# Wild-type miR-34a mimic versus control siRNA in human HEK293T cells (1 to 177 of 354)

HEK293T cells were transfected with a synthetic miR-34a mimic or a non-targeting control siRNA and harvested 48 hours later for whole-cell proteomics. miR-34a is a p53-regulated microRNA that represses cell-cycle and growth genes. It recognises messenger RNAs mainly through seed pairing and represses them by destabilisation and reduced translation.

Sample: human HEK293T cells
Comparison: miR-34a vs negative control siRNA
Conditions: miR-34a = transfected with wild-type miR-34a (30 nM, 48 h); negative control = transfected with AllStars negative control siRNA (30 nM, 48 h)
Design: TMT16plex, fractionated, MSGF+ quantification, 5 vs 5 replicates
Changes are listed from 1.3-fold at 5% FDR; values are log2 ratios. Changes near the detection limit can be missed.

Of 8874 proteins tested, 95 were higher and 259 lower in “miR-34a” than in “negative control”.

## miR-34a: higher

| symbol | accession | log2 fold change | consistent replicates |
| --- | --- | --- | --- |
| HOXA5 | P20719 | +1.0 | 5/5 |
| IMPDH2 | E7ETK5 | +0.9 | 5/5 |
| DNAI3 | E9PLK2 | +0.9 | 5/5 |
| PLAT | P00750 | +0.8 | 5/5 |
| TUSC3 | D6RDV0 | +0.8 | 5/5 |
| WDR47 | O94967 | +0.7 | 5/5 |
| SLC16A3 | J3QSC3 | +0.7 | 5/5 |
| OSCP1 | Q8WVF1 | +0.7 | 5/5 |
| PDE4D | A0A1B0GW84 | +0.7 | 5/5 |
| SPATA2L | Q8IUW3 | +0.7 | 5/5 |
| NFIB | Q5VW30 | +0.6 | 5/5 |
| ROPN1L | Q96C74 | +0.6 | 5/5 |
| BTBD8 | E9PEZ5 | +0.6 | 5/5 |
| RNF149 | Q8NC42 | +0.6 | 5/5 |
| MYBL1 | P10243 | +0.6 | 5/5 |
| DLGAP5 | Q15398 | +0.6 | 5/5 |
| ZNF367 | Q7RTV3 | +0.6 | 5/5 |
| HSPH1 | Q92598 | +0.6 | 5/5 |
| LIAT1 | Q6ZQX7 | +0.6 | 5/5 |
| FCGRT | P55899 | +0.6 | 5/5 |
| NGEF | Q8N5V2 | +0.6 | 5/5 |
| MORC3 | Q14149 | +0.6 | 5/5 |
| IQCD | Q96DY2 | +0.6 | 5/5 |
| ZBTB7A | O95365 | +0.6 | 5/5 |
| RAB23 | Q9ULC3 | +0.6 | 5/5 |
| TCTN2 | A0A7P0TAX5 | +0.6 | 5/5 |
| TNRC6B | Q9UPQ9 | +0.6 | 5/5 |
| ZBTB41 | Q5SVQ8 | +0.5 | 5/5 |
| ODAD4 | Q96NG3 | +0.5 | 5/5 |
| FBXW9 | Q5XUX1 | +0.5 | 5/5 |
| LGALS3BP | Q08380 | +0.5 | 5/5 |
| RBKS | Q9H477 | +0.5 | 5/5 |
| CHD9 | Q3L8U1 | +0.5 | 5/5 |
| EHBP1L1 | Q8N3D4 | +0.5 | 5/5 |
| SLC7A11 | Q9UPY5 | +0.5 | 5/5 |
| EDEM1 | Q92611 | +0.5 | 5/5 |
| TECPR2 | O15040 | +0.5 | 5/5 |
| NAA15 | Q9BXJ9 | +0.5 | 5/5 |
| ANLN | Q9NQW6 | +0.5 | 5/5 |
| CYLD | Q9NQC7 | +0.5 | 5/5 |
| RABL2A | Q9UBK7 | +0.5 | 5/5 |
| DNAAF8 | Q8IYS4 | +0.5 | 5/5 |
| BBX | Q8WY36 | +0.5 | 5/5 |
| ARMC9 | Q7Z3E5 | +0.5 | 5/5 |
| WDR54 | Q9H977 | +0.5 | 5/5 |
| PALM | O75781 | +0.5 | 5/5 |
| NEK7 | Q8TDX7 | +0.5 | 5/5 |
| SEPTIN10 | E7EW69 | +0.5 | 5/5 |
| FAM114A1 | Q8IWE2 | +0.5 | 5/5 |
| MAP3K15 | Q6ZN16 | +0.5 | 5/5 |
| MIGA1 | A0A2R8YF99 | +0.5 | 5/5 |
| TMEM59 | Q9BXS4 | +0.5 | 5/5 |
| UBXN8 | O00124 | +0.5 | 5/5 |
| MEX3B | Q6ZN04 | +0.5 | 5/5 |
| NEK2 | P51955 | +0.4 | 5/5 |
| MAFF | Q9ULX9 | +0.4 | 5/5 |
| DPCD | Q9BVM2 | +0.4 | 5/5 |
| IFT88 | Q13099 | +0.4 | 5/5 |
| CSGALNACT2 | Q8N6G5 | +0.4 | 5/5 |
| SPA17 | Q15506 | +0.4 | 5/5 |
| KCT2 | Q8NC54 | +0.4 | 5/5 |
| KLC3 | Q6P597 | +0.4 | 5/5 |
| PPP3CB | P16298 | +0.4 | 5/5 |
| LZTFL1 | Q9NQ48 | +0.4 | 5/5 |
| TIMP2 | P16035 | +0.4 | 5/5 |
| CAMSAP2 | Q08AD1 | +0.4 | 5/5 |
| LRRC46 | Q96FV0 | +0.4 | 5/5 |
| BRWD1 | Q9NSI6 | +0.4 | 5/5 |
| KIF3A | Q9Y496 | +0.4 | 5/5 |
| WASF3 | Q9UPY6 | +0.4 | 5/5 |
| ZC3H12C | E9PP00 | +0.4 | 5/5 |
| KMT5A | Q9NQR1 | +0.4 | 5/5 |
| LGALS1 | P09382 | +0.4 | 5/5 |
| IFT56 | A0AVF1 | +0.4 | 5/5 |
| GET1-SH3BGR | A0A3B3ITX9 | +0.4 | 5/5 |
| SPRY2 | O43597 | +0.4 | 5/5 |
| RYBP | Q8N488 | +0.4 | 5/5 |
| CCDC34 | Q96HJ3 | +0.4 | 5/5 |
| DNAAF4 | Q8WXU2 | +0.4 | 5/5 |
| NIPBL | Q6KC79 | +0.4 | 5/5 |
| NPHP1 | C9JNM7 | +0.4 | 5/5 |
| CCDC186 | Q7Z3E2 | +0.4 | 5/5 |
| RAB3A | P20336 | +0.4 | 5/5 |
| TBPL1 | P62380 | +0.4 | 5/5 |
| GAS8 | O95995 | +0.4 | 5/5 |
| MAPRE3 | Q9UPY8 | +0.4 | 5/5 |
| PRIMPOL | Q96LW4 | +0.4 | 5/5 |
| GNPNAT1 | Q96EK6 | +0.4 | 5/5 |

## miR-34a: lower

| gene name | accession | log2 fold change | consistent replicates |
| --- | --- | --- | --- |
| SLC29A1 | Q99808 | -1.3 | 5/5 |
| KIF17 | A0A0A0MRS8 | -1.2 | 5/5 |
| CRTC2 | Q53ET0 | -1.1 | 5/5 |
| CDK6 | Q00534 | -1.1 | 5/5 |
| FAM76A | Q8TAV0 | -1.1 | 5/5 |
| SYT1 | P21579 | -1.1 | 5/5 |
| E2F5 | C9JYE9 | -1.0 | 5/5 |
| FOXJ2 | Q9P0K8 | -1.0 | 5/5 |
| RTL8C | A6ZKI3 | -1.0 | 5/5 |
| ULBP2 | Q9BZM5 | -1.0 | 5/5 |
| H0YC42 | H0YC42 | -0.9 | 5/5 |
| RDH11 | Q8TC12 | -0.9 | 5/5 |
| FBXO46 | Q6PJ61 | -0.9 | 5/5 |
| GNAO1 | P09471 | -0.9 | 5/5 |
| CELSR3 | Q9NYQ7 | -0.9 | 5/5 |
| TUFT1 | A6PVU8 | -0.9 | 5/5 |
| WNK2 | E9PCD1 | -0.9 | 5/5 |
| TFCP2L1 | Q9NZI6 | -0.9 | 5/5 |
| SCD5 | Q86SK9 | -0.9 | 5/5 |
| TMED8 | Q6PL24 | -0.8 | 5/5 |
| SHKBP1 | M0R2P6 | -0.8 | 5/5 |
| TK1 | P04183 | -0.8 | 5/5 |
| CHST12 | Q9NRB3 | -0.8 | 5/5 |
| CASP2 | P42575 | -0.8 | 5/5 |
| MAP3K21 | Q5TCX8 | -0.8 | 5/5 |
| FKBP1B | P68106 | -0.8 | 5/5 |
| DPYSL4 | O14531 | -0.8 | 5/5 |
| INPP5K | C9JZB0 | -0.8 | 5/5 |
| CRELD1 | A0A804HLG6 | -0.8 | 5/5 |
| ATG9A | Q7Z3C6 | -0.8 | 5/5 |
| EFNB1 | P98172 | -0.8 | 5/5 |
| FOXP1 | G5E965 | -0.8 | 5/5 |
| AMOT | Q4VCS5 | -0.7 | 5/5 |
| NAV1 | A0A0A0MRJ3 | -0.7 | 5/5 |
| HOXC8 | P31273 | -0.7 | 5/5 |
| NUP210 | Q8TEM1 | -0.7 | 5/5 |
| MET | P08581 | -0.7 | 5/5 |
| CTDSP1 | H7C270 | -0.7 | 5/5 |
| CASKIN2 | Q8WXE0 | -0.7 | 5/5 |
| ZHX2 | Q9Y6X8 | -0.7 | 5/5 |
| SH3GL1 | Q99961 | -0.7 | 5/5 |
| ARHGAP1 | Q07960 | -0.7 | 5/5 |
| NOTCH3 | Q9UM47 | -0.7 | 5/5 |
| ITGA6 | P23229 | -0.7 | 5/5 |
| VPS37B | Q9H9H4 | -0.7 | 5/5 |
| UQCC6 | Q69YU5 | -0.7 | 5/5 |
| GAP43 | P17677 | -0.7 | 5/5 |
| MRTFA | Q969V6 | -0.7 | 5/5 |
| CTDSPL | O15194 | -0.7 | 5/5 |
| VAMP2 | P63027 | -0.7 | 5/5 |
| TBC1D2 | Q9BYX2 | -0.7 | 5/5 |
| GPR50 | Q13585 | -0.7 | 5/5 |
| NRN1 | A0A087WWT2 | -0.7 | 5/5 |
| TGIF2 | Q9GZN2 | -0.7 | 5/5 |
| PPP2R3A | Q06190 | -0.7 | 5/5 |
| MTMR10 | Q9NXD2 | -0.7 | 5/5 |
| SPTBN2 | O15020 | -0.6 | 5/5 |
| RPAP1 | Q9BWH6 | -0.6 | 5/5 |
| RARG | P13631 | -0.6 | 5/5 |
| AP3B2 | A0A590UJ60 | -0.6 | 5/5 |
| HMGN4 | O00479 | -0.6 | 5/5 |
| ANKRD52 | Q8NB46 | -0.6 | 5/5 |
| TBC1D13 | Q9NVG8 | -0.6 | 5/5 |
| JPH1 | Q9HDC5 | -0.6 | 5/5 |
| TMEM164 | Q9H617 | -0.6 | 5/5 |
| ARAF | P10398 | -0.6 | 5/5 |
| ALG13 | Q9NP73 | -0.6 | 5/5 |
| MTCL2 | O94964 | -0.6 | 5/5 |
| TNIP2 | D6RGJ2 | -0.6 | 5/5 |
| HOXA13 | P31271 | -0.6 | 5/5 |
| CRTC3 | Q6UUV7 | -0.6 | 5/5 |
| BAZ2A | J3KPG5 | -0.6 | 5/5 |
| ACSL4 | O60488 | -0.6 | 5/5 |
| CDK4 | P11802 | -0.6 | 5/5 |
| NEFL | P07196 | -0.6 | 5/5 |
| CPLX1 | D6RAG3 | -0.6 | 5/5 |
| CNTNAP1 | P78357 | -0.6 | 5/5 |
| POM121C | A8CG34 | -0.6 | 5/5 |
| SIRT1 | Q96EB6 | -0.6 | 5/5 |
| CUEDC1 | J3QLQ8 | -0.6 | 5/5 |
| EPHB2 | B1AKC9 | -0.6 | 5/5 |
| FBXO10 | Q9UK96 | -0.6 | 5/5 |
| MOV10 | Q9HCE1 | -0.6 | 5/5 |
| LIMD2 | Q9BT23 | -0.5 | 5/5 |
| RARA | J3KSJ4 | -0.5 | 5/5 |
| FEM1A | Q9BSK4 | -0.5 | 5/5 |
| ARG2 | P78540 | -0.5 | 5/5 |
| FLOT2 | Q14254 | -0.5 | 5/5 |
| LMAN2L | Q9H0V9 | -0.5 | 5/5 |

The decreased proteins include CDK6, E2F5, synaptotagmin-1, tuftelin and KIF17, which fit direct repression by miR-34a. Increases are generally smaller and more likely reflect indirect effects of the transfection or of target loss.